L3MBTL3 – Lethal(3)malignant brain tumor-like protein 3, Homo sapiens

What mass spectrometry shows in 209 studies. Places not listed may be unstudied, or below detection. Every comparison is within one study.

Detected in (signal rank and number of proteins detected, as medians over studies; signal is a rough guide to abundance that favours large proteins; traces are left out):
- temporal artery — rank 1500 of 4200 (1 study)
- JJN-3 cells — rank 2200 of 8400 (1 study)
- occipital artery — rank 1800 of 4200 (1 study)
- Flp-In T-REx 293 cells — rank 2600 of 8300 (1 study)
- MelJuSo cells — rank 2300 of 6700 (1 study)
- CD4+ T cells — rank 2700 of 7700 (2 studies, 2000 to 3300)
- cerebral organoids — rank 2500 of 6800 (2 studies, 1200 to 3800)
- SEM cells — rank 2800 of 8100 (1 study)
- EA.hy926 cells — rank 2800 of 7900 (2 studies, 2200 to 3300)
- U937 cells — rank 2700 of 7300 (1 study)
- iPSC-derived dopaminergic neurons — rank 3000 of 8800 (1 study)
- D283 Med cells — rank 3200 of 9600 (1 study)
- HEK293 Flp-In cells — rank 3000 of 8400 (1 study)
- iPSC-derived cardiomyocytes — rank 3400 of 11000 (1 study)
- fibroblasts (Homo sapiens with human cytomegalovirus) — rank 2800 of 6600 (1 study)
- HFFF-TERT fibroblasts (Homo sapiens with human cytomegalovirus) — rank 2600 of 5800 (1 study)
- OCI-AML3 cells — rank 2500 of 4300 (1 study)
- iPSC-derived neural cells — rank 3400 of 8300 (1 study)
- melanoma cells — rank 3300 of 7400 (1 study)
- endothelial colony forming cells — rank 3600 of 8300 (1 study)
- Huh7 cells — rank 3600 of 8600 (4 studies, 1500 to 4900)
- HFFF-TERT fibroblasts (Homo sapiens with Human betaherpesvirus 5) — rank 3300 of 7000 (2 studies, 3300 to 3400)
- AML cells — rank 3100 of 5700 (1 study)
- SK-N-BE(2) cells — rank 3200 of 6000 (1 study)
- OV231 cells — rank 3500 of 7200 (1 study)
- TIG-3 cells — rank 3400 of 6700 (1 study)
- HD-MB03 cells — rank 2700 of 4300 (2 studies, 2200 to 3200)
- T-REx-293 cells — rank 3900 of 8900 (1 study)
- MOLT-4 cells — rank 3100 of 5600 (2 studies, 2800 to 3500)
- KYSE-270 cells — rank 3800 of 8300 (1 study)
- MAST109 cells — rank 3900 of 8700 (1 study)
- induced pluripotent stem cells — rank 3700 of 7800 (7 studies, 2900 to 6200)
- LP-1 cells — rank 3800 of 8100 (1 study)
- skin tumor — rank 3400 of 6500 (1 study)
- HCT116 cells — rank 3400 of 6300 (19 studies, middle half 3000 to 3800)
- HUVEC — rank 4100 of 8500 (3 studies, 3700 to 6100)
- LS180 cells — rank 4600 of 11000 (1 study)
- aortic endothelial cells — rank 4200 of 8600 (1 study)
- NCI-H929 cells — rank 4200 of 8500 (1 study)
- T-ALL cells — rank 4000 of 7500 (1 study)
- K562 cells — rank 4200 of 8100 (5 studies, 2100 to 5500)
- brain endothelial cells — rank 4300 of 8500 (1 study)
- ovarian clear cell carcinoma cells — rank 3700 of 6100 (1 study)
- fibroblasts (Homo sapiens with Human betaherpesvirus 5) — rank 3900 of 6900 (1 study)
- Mast97 cells — rank 4500 of 8700 (1 study)
- Hs 578T cells — rank 3600 of 5500 (1 study)
- OPM-2 cells — rank 4300 of 8100 (1 study)
- THP-1 cells — rank 3700 of 5900 (3 studies, 2800 to 3900)
- N/TERT-1 keratinocytes — rank 4000 of 6900 (1 study)
- urothelial cells (Homo sapiens with BK polyomavirus) — rank 4300 of 7500 (1 study)
- Ewing sarcoma cells — rank 4200 of 7300 (1 study)
- embryonic stem cells — rank 4700 of 9000 (3 studies, 4200 to 6200)
- NALM-6 cells — rank 4500 of 8100 (1 study)
- LNCaP cells — rank 4700 of 8800 (1 study)
- 1BR3-hTERT cells — rank 4300 of 7400 (1 study)
- urothelial cells — rank 4300 of 7500 (1 study)
- HEK293 cells — rank 4300 of 7200 (20 studies, middle half 3400 to 4500)
- MEG-01 cells — rank 4300 of 7300 (2 studies, 4000 to 4600)
- cultured breast cell line — rank 4200 of 6900 (1 study)
- lung endothelial cells — rank 4700 of 8500 (1 study)
- renal proximal tubular epithelial cells (Homo sapiens with BK polyomavirus) — rank 4500 of 7500 (1 study)
- HEK293T cells — rank 4500 of 7700 (10 studies, middle half 3800 to 5300)
- liver endothelial cells — rank 4800 of 8400 (1 study)
- kidney endothelial cells — rank 4800 of 8500 (1 study)
- Jurkat cells — rank 4800 of 8400 (2 studies, 3500 to 6100)
- renal proximal tubular epithelial cells — rank 4600 of 7500 (1 study)
- MDA-MB-231 cells — rank 4600 of 7500 (2 studies, 3700 to 5500)
- A549 cells — rank 4200 of 6200 (1 study)
- cardiac endothelial cells — rank 4900 of 8400 (1 study)
- tumor — rank 4200 of 6200 (1 study)
- SU.86.86 cells — rank 4800 of 7900 (1 study)
- Flp-In 293 cells — rank 4700 of 7700 (1 study)
- NCI-H660 cells — rank 5300 of 9500 (1 study)
- HAP1 cells — rank 4800 of 7800 (4 studies, 4400 to 6200)
- foreskin fibroblasts — rank 5100 of 8800 (1 study)
- HT-29 cells — rank 5200 of 9100 (3 studies, 4200 to 6500)
- MD55A3 cells — rank 4800 of 7700 (1 study)
- SaOS-2 cells — rank 4600 of 7000 (1 study)
- retinal pigment epithelium — rank 4700 of 7100 (1 study)
- HT-1080 cells — rank 5200 of 8500 (2 studies, 4600 to 5800)
- A549 cells (Homo sapiens with Influenza A virus) — rank 5200 of 8600 (1 study)
- blood outgrowth endothelial cells — rank 5100 of 8300 (1 study)
- medulloblastoma — rank 4900 of 7700 (2 studies, 4800 to 5100)
- iPSC-derived endothelial cells — rank 4600 of 6700 (1 study)
- medulloblastoma tumor — rank 5100 of 8300 (1 study)
- OVCAR-3 cells — rank 5300 of 8700 (2 studies, 4100 to 6400)
- U2OS cells — rank 4900 of 7500 (4 studies, 4100 to 5500)
- iPSC-derived neuronal cells — rank 5000 of 7600 (1 study)
- OCI-Ly1 cells — rank 5100 of 7900 (1 study)
- HaCaT cells — rank 5300 of 8400 (1 study)
- lentoid bodies — rank 5400 of 8700 (1 study)
- trophectoderm-like cells — rank 5400 of 8600 (1 study)
- fibroblasts (Homo sapiens with Murine respirovirus) — rank 5000 of 7300 (1 study)
- A375 cells — rank 5500 of 9000 (1 study)
- neural stem cells — rank 5300 of 8400 (2 studies, 4600 to 6100)
- fibroblasts — rank 5000 of 7300 (1 study)
- mobilized peripheral blood CD34+ cells — rank 5300 of 8300 (1 study)
- KBM-7 cells — rank 5100 of 7500 (1 study)
- SK-MEL-28 cells — rank 6200 of 11000 (1 study)
- KCNR cells — rank 5600 of 8700 (1 study)
- MDA-MB-468 cells — rank 6300 of 11000 (1 study)
- NCI-H2030 cells — rank 5500 of 7900 (1 study)
- LS1034 cells — rank 5500 of 7900 (1 study)
- PC-3 cells — rank 5900 of 9000 (1 study)
- embryoid bodies — rank 6000 of 9500 (1 study)
- PSN1 cells — rank 6000 of 8900 (1 study)
- iPSC-derived macrophages — rank 6100 of 9100 (1 study)
- head and neck squamous cell carcinoma tumor — rank 6300 of 9200 (1 study)
- SH-SY5Y cells — rank 6400 of 9400 (5 studies, 4800 to 6500)
- 1321N1 cells — rank 7000 of 11000 (1 study)
- Merkel cell carcinoma xenograft tumor (Homo sapiens with Mus musculus) — rank 7100 of 11000 (1 study)

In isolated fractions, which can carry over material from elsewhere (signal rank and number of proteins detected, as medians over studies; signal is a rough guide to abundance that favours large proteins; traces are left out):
- HEK293 cells, chromatin — rank 780 of 4500 (1 study)
- HCT116 cells, nucleus — rank 660 of 2300 (1 study)

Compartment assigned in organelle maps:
- nucleus — NCI-H1975 cells, NCI-H2009 cells, iNeurons
- chromatin — U2OS cells

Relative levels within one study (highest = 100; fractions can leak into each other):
- bone cancer cell lines 100, esophagus cancer cell lines 58, haematopoietic and lymphoid cancer cell lines 51, soft tissue cancer cell lines 47, down to stomach cancer cell lines 16
- HCC1187 cells 100, BT-549 cells 91, HCC1954 cells 72, HCC70 cells 55, down to HCC1937 cells 36
- T47D cells 100, MDA-MB-157 cells 62, HCC38 cells 51, CAL-51 cells 49, down to BT-20 cells 27
- HCT116 cells 100, HEK293T cells 39, U2OS cells 26, RPE1 cells 22
- fractions of neural stem cells: nucleus 100, whole 24, cytosol 7

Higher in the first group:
- 5 µM FRB44 vs untreated, in patient-derived GNS166 glioma stem cells cultured as adherent neural stem cell cultures: 2.4-fold (n=4)
- 5 µM FRB56 vs untreated, in patient-derived GNS166 glioma stem cells cultured as adherent neural stem cell cultures: 2.1-fold (n=4)
- indisulam (24 h) vs DMSO, in human HCT116 cells: 1.9-fold (n=6)
- cPDS vs untreated, in human HEK293T cells: 1.5-fold (n=5)
- MG132 (from 2 h after infection) vs no MG132, in vaccinia virus infection at 12 h, in human HFFF-TERT fibroblasts: 1.5-fold (n=3)
- iPSC 201B7 vs parental dermal fibroblasts, in human induced pluripotent stem cells 201B7 vs human dermal fibroblasts HDF1388 in culture: 3.1-fold (n=3)
- day 4 of differentiation vs day 0 iPSCs, in human Ff-I01 iPSCs differentiated into hepatocyte-like cells in 2D culture: 1.4-fold (n=2)
- day 7 of differentiation vs day 0 iPSCs, in human Ff-I01 iPSCs differentiated into hepatocyte-like cells in 2D culture: 1.5-fold (n=3)
- imatinib-resistant ImR vs parental K562, both drug-free, in human K562 chronic myeloid leukemia cells and their imatinib-resistant derivative ImR: 1.5-fold (n=4)

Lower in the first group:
- doxycycline-induced EWSR1-FLI1 knockdown vs untreated, in human A673 Ewing sarcoma cells with doxycycline-inducible EWSR1-FLI1 shRNA: 2.5-fold (n=3)
- EBV infection (14 days) vs uninfected, in primary B cells isolated from human peripheral blood and cultured: 1.4-fold (n=3)
- SARS-CoV-2 infection (24 h) vs mock, in human Calu-3 cells: 1.6-fold (n=3)
- cortical organoids (IDMA medium) vs undifferentiated iPSCs, in 10-week cortical organoids differentiated from human induced pluripotent stem cells vs human induced pluripotent stem cells (UCLiOO017-A-1 line): quantified only in iPSC (n=3)
- covalent PIN1 inhibitor CL71 vs DMSO, in cultured human cells: 1.3-fold (n=2)
- auxin-induced UPF1 depletion (24 h) vs DMSO, in human HCT116 cells with auxin-inducible degron-tagged UPF1: 1.7-fold (n=4)
- hypoxia (1% O2, 1 week) vs normoxia (21% O2), in human HEK293 wild-type cells: 1.6-fold (n=3)
- chronic heat stress 39 °C for 4 days vs 37 °C, Hsp90α knockout, in human HEK293T cells: 1.5-fold (n=3)
- MG132 vs DMSO in cysteine-free medium, in human HEK293T cells: 2.4-fold (n=4)
- MLN4924 vs DMSO in cysteine-free medium, in human HEK293T cells: 1.9-fold (n=4)
- elesclomol with CuCl2 vs vehicle (DMSO), in human HT-1080 fibrosarcoma cells: 1.3-fold (n=3)
- PHD2 and GSTP1 double knockout vs control, in human HT29 colorectal cancer cells: 1.9-fold (n=3)
- Inflachromene (5 days) vs untreated, in proliferative early-passage human IMR90 lung fibroblasts: 2.7-fold (n=3)
- DMAG-17 (3 days) vs untreated, in proliferative early-passage human IMR90 lung fibroblasts: 1.5-fold (n=3)
- serum starvation (0.01% FBS, 1 day) vs complete medium, in proliferative early-passage human IMR90 lung fibroblasts: 1.7-fold (n=3)
- replicative senescence vs proliferative cells, in human IMR90 lung fibroblasts: 1.5-fold (n=4)
- induced hepatocytes vs iPSCs, both control, in induced hepatocytes differentiated from human iPSCs in culture vs human induced pluripotent stem cells: quantified only in iPSC control (n=5)
- day 2 vs day 0 of neuronal differentiation, in H9 human embryonic stem cells differentiating into induced neurons by NGN2 induction: 1.4-fold (n=2)
- day 10 vs day 0 of neuronal differentiation, in H9 human embryonic stem cells differentiating into induced neurons by NGN2 induction: 1.4-fold (n=2)
- day 7 of neuronal induction vs undifferentiated iPSCs, in human iPSC-derived cells carrying doxycycline-inducible NGN2, cultured feeder-free: 1.9-fold (n=3)
- day 14 of neuronal induction vs undifferentiated iPSCs, in human iPSC-derived cells carrying doxycycline-inducible NGN2, cultured feeder-free: 1.9-fold (n=3)
- iPSC-derived endothelial cells (day 21) vs undifferentiated iPSCs, in human iPSC-derived endothelial cells vs human induced pluripotent stem cells: 3.1-fold (n=3)
- day 10 of neuronal differentiation vs undifferentiated iPSCs, in human KOLF2.1J iPSCs differentiated into neurons in culture: 1.8-fold (n=5)
- day 14 of neuronal differentiation vs undifferentiated iPSCs, in human KOLF2.1J iPSCs differentiated into neurons in culture: 2-fold (n=5)
- day 21 of neuronal differentiation vs undifferentiated iPSCs, in human KOLF2.1J iPSCs differentiated into neurons in culture: 2-fold (n=5)
- day 28 of neuronal differentiation vs undifferentiated iPSCs, in human KOLF2.1J iPSCs differentiated into neurons in culture: 2.7-fold (n=5)
- day 13 of differentiation vs day 0 iPSCs, in human Ff-I01 iPSCs differentiated into hepatocyte-like cells in 2D culture: 1.8-fold (n=3)
- day 17 of differentiation vs day 0 iPSCs, in human Ff-I01 iPSCs differentiated into hepatocyte-like cells in 2D culture: 2.4-fold (n=2)
- day 21 of differentiation vs day 0 iPSCs, in human Ff-I01 iPSCs differentiated into hepatocyte-like cells in 2D culture: 3.2-fold (n=3)
- differentiation day 2 (48 h) vs proliferating myoblasts (day -1), in immortalized human KM155C25 skeletal muscle satellite cells: 1.4-fold (n=3)
- differentiation day 3 (72 h) vs proliferating myoblasts (day -1), in immortalized human KM155C25 skeletal muscle satellite cells: 1.6-fold (n=3)
- differentiation day 4 (96 h) vs proliferating myoblasts (day -1), in immortalized human KM155C25 skeletal muscle satellite cells: 1.6-fold (n=3)
- 10 nM R1881 vs ethanol vehicle, in human LNCaP cells grown in charcoal-stripped serum medium: 1.6-fold (n=3)
- compound T (48 h) vs DMSO, in human LNCaP cells: 1.7-fold (n=3)
- doxycycline-induced EWSR1-FLI1 knockdown vs untreated, in human MHH-ES-1 Ewing sarcoma cells with doxycycline-inducible EWSR1-FLI1 shRNA: 2-fold (n=3)
- IFN-γ (48 h) vs no IFN-γ, both with negative control siRNA, in human NCI-H1944 lung adenocarcinoma cells: 1.4-fold (n=3)
- 5 uM brequinar (7 days) vs DMSO, in human PaTu-8902 pancreatic cancer cells: 1.6-fold (n=3)
- 5 uM brequinar (24 h) vs DMSO, in human PaTu-8988T pancreatic cancer cells: 1.3-fold (n=3)
- compound T (48 h) vs DMSO, in human PC3 cells: 1.5-fold (n=3)
- day 3 vs day 0 of neuronal induction, 2D culture, in human ReNcell neural stem cells differentiated into neurons: 1.8-fold (n=2)
- day 8 vs day 0 of neuronal induction, 2D culture, in human ReNcell neural stem cells differentiated into neurons: 1.9-fold (n=2)
- day 18 vs day 0 of neuronal induction, 2D culture, in human ReNcell neural stem cells differentiated into neurons: 2-fold (n=2)
- miR-143 mimic vs scrambled control miRNA, in primary human retinal endothelial cells: 1.6-fold (n=4)
- differentiation for 10 days vs undifferentiated, wild type, in human SH-SY5Y neuroblastoma cells: 2.3-fold (n=3)
- hypoxia vs normoxia, both at pH 6.4, in human SW1222 colorectal cancer cells: 1.8-fold (n=3)
- acidic pH 6.4 vs pH 7.4, both in hypoxia, in human SW1222 colorectal cancer cells: 2.4-fold (n=3)
- 1 nM R1881 for 28 h vs DMSO, in human VCaP prostate cancer cells after 2 days in hormone-deprived medium: 1.7-fold (n=3)
- aging vs control, in human WI-38 fibroblast cells: 5.2-fold

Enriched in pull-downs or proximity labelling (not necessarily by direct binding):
- BRD9-TurboID vs mCherry-TurboID control, in streptavidin pull-downs of biotinylated proteins from human A549 cells expressing BRD9-TurboID vs streptavidin pull-downs of biotinylated proteins from human A549 cells expressing mCherry-TurboID: 7.9-fold (n=3)
- BirA*-ALKBH5 pull-down vs BirA* alone, in streptavidin BioID pull-downs from human HEK293 T-REx Flp-In cells: 2-fold (n=3)
- PSMB4-tagged pull-down vs untagged wild-type control, not crosslinked, in streptavidin pull-downs from human HCT116 cells: quantified only in PSMB4 tag (n=3)
- BirA*-LSD1 pull-down vs BirA*-NLS, in streptavidin pull-downs from human HEK293T cells transiently expressing BirA* fusion proteins: 3.5-fold (n=3)
- BirA*-CoREST1 pull-down vs BirA*-NLS, in streptavidin pull-downs from human HEK293T cells transiently expressing BirA* fusion proteins: 2.6-fold (n=3)
- BirA*-PHF21A pull-down vs BirA*-NLS, in streptavidin pull-downs from human HEK293T cells transiently expressing BirA* fusion proteins: 70-fold (n=3)
- organic solvent extraction followed by Ti4+-IMAC capture vs total cell lysate, in human 293T cells: quantified only in Ti4+-IMAC capture (n=3)
- TurboID-FOXN4 pull-down vs TurboID alone, in streptavidin pull-downs from human 293T cells expressing TurboID: 9.2-fold (n=3)
- nucleosome pull-down vs empty beads, in streptavidin-bead pull-downs from human HEK293T cell lysate: quantified only in nucleosome (n=3)
- chromatosome (unmodified H1.2) pull-down vs empty beads, in streptavidin-bead pull-downs from human HEK293T cell lysate: quantified only in chromatosome unmodified (n=3)
- MAFG miniTurbo pull-down (DMSO) vs NLS-miniTurbo control, in streptavidin pull-downs of biotinylated proteins from human HEK293T cells expressing miniTurbo fusions: 9.1-fold (n=2)
- ZNF746 miniTurbo pull-down (DMSO) vs NLS-miniTurbo control, in streptavidin pull-downs of biotinylated proteins from human HEK293T cells expressing miniTurbo fusions: 14-fold (n=3)
- GFP-LSD1 pull-down vs control pull-down, in anti-GFP pull-downs from nuclear extracts of human K562 cells: 50-fold (n=3)
- IRF9-TurboID vs TurboID-GFP, both with IFN-α2 for 20 min, in streptavidin pull-downs of biotinylated proteins from human MRC-5/hTERT lung fibroblasts expressing TurboID fusions: quantified only in IRF9 20 min (n=3)
- C/EBPα p42-BirA vs BirA alone, in neutravidin pull-downs of biotinylated proteins from human NB4 cells expressing BirA ligase: 4.9-fold (n=8)
- C/EBPα p30-BirA vs BirA alone, in neutravidin pull-downs of biotinylated proteins from human NB4 cells expressing BirA ligase: 3.3-fold (n=4)
- TurboID-PML wild type vs TurboID alone, in streptavidin pull-downs from human U2OS cell lines stably expressing TurboID constructs: quantified only in PML WT (n=3)
- TurboID-TAp53β pull-down vs TurboID alone, in streptavidin pull-downs from human U2OS Flp-In T-REx cells expressing TurboID fusions, induced with tetracycline for 24 h: quantified only in TAp53β (n=3)
- TurboID-Δ133p53α pull-down vs TurboID alone, in streptavidin pull-downs from human U2OS Flp-In T-REx cells expressing TurboID fusions, induced with tetracycline for 24 h: quantified only in Δ133p53α (n=3)
- TurboID-Δ133p53β pull-down vs TurboID alone, in streptavidin pull-downs from human U2OS Flp-In T-REx cells expressing TurboID fusions, induced with tetracycline for 24 h: quantified only in Δ133p53β (n=3)
- TurboID-Δ40p53α pull-down vs TurboID alone, in streptavidin pull-downs from human U2OS Flp-In T-REx cells expressing TurboID fusions, induced with tetracycline for 24 h: quantified only in Δ40p53α (n=3)
- H3K9me3-targeted ProtA-Turbo vs IgG-targeted control, in streptavidin pull-downs after antibody-targeted ProtA-Turbo biotinylation in human U937 cells: 3.6-fold (n=3)

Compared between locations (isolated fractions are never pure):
- blood outgrowth endothelial cells vs umbilical vein endothelial cells, both untreated, in Homo sapiens: 1.7-fold lower (n=3)
- nucleus vs cytosol, resting cells, in Homo sapiens CD4+ T cells: 11-fold higher (n=3)
- nucleus vs cytoplasm in mock-infected cells, in Homo sapiens cultured cells: quantified only in mock nucleus (n=4)
- nuclear vs cytoplasmic fraction, mock-infected, in Homo sapiens foreskin fibroblasts: quantified only in Nucleus mock (n=3)
- nuclear fraction vs cytoplasmic fraction, in Homo sapiens HEK293F cells: quantified only in nucleus input (n=4)
- nucleus vs whole cell input, in human neural stem cells: 3.9-fold higher (n=4)
- nucleus vs cytosol, in human neural stem cells: 13-fold higher (n=4)

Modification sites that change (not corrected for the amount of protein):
- S608 phosphorylation (Q96JM7): DYRK1A(WT)-SFB overexpression vs parental, in human RPE-1 retinal pigment epithelial cells: 1.4-fold lower (n=4)
- S670 phosphorylation (Q96JM7): 30 min anti-IgM stimulation vs unstimulated, both with DMSO solvent, in human BL-2 Burkitt lymphoma cells: 1.5-fold lower (n=2)
- S670 phosphorylation (Q96JM7): vvDD-IL2 vaccinia virus infection vs mock, in human PANC-1 pancreatic carcinoma cells: 1.4-fold lower (n=4)
- S670 phosphorylation (Q96JM7): copanlisib (24 h) vs vehicle control (24 h), in human pancreatic ductal adenocarcinoma cells: 1.8-fold lower (n=3)
- S670 phosphorylation (Q96JM7): copanlisib plus subasumstat (24 h) vs vehicle control (24 h), in human pancreatic ductal adenocarcinoma cells: 2.2-fold lower (n=3)
- S670 phosphorylation (Q96JM7): USP7 inhibitor (2 h) vs untreated, in human retinal pigment epithelial cells: 1.4-fold higher (n=3)
- S670 phosphorylation (Q96JM7): okadaic acid vs untreated, in human retinal pigment epithelial cells: 4.1-fold higher (n=3)
- S670 phosphorylation (Q96JM7): DYRK1B-SFB overexpression (doxycycline, 36 h) vs DYRK1B control line, in human RPE1 epithelial cells: 5.3-fold higher (n=2)
- S675 phosphorylation (Q96JM7): 30 min anti-IgM stimulation vs unstimulated, both with DMSO solvent, in human BL-2 Burkitt lymphoma cells: 2.4-fold higher (n=2)
- S678 phosphorylation (Q96JM7): HBSS starvation (1 h) vs fed DMEM, in human A549 cells: 2.1-fold lower (n=6)
- S75 phosphorylation (Q96JM7): 10% serum (10 min) vs untreated, in human BT-474 cells: 32-fold higher (n=4)
- S75 phosphorylation (Q96JM7): 10% serum (10 min) vs untreated, in human DLD-1 cells: 1.8-fold higher (n=4)